Title: tub-2, Tubulin beta chain, Neurospora crassa

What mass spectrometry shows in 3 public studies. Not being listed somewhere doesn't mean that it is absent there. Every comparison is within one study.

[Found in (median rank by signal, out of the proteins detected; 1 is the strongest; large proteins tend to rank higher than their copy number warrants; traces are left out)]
- cultured cells [#100 of 3200 (2 studies, 56 to 150)]
- mycelium [#120 of 3600 (1 study)]
- conidia [#120 of 3600 (1 study)]